== Citalopram ==

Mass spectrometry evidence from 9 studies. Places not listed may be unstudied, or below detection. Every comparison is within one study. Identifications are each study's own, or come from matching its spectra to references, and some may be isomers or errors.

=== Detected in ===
- blood serum (Homo sapiens); 3 studies
- feces (Homo sapiens); 3 studies
- blood plasma (Homo sapiens); 2 studies
- urine (Homo sapiens); 1 study
- drinking water (microbial community); 1 study
- river water (microbial community); 1 study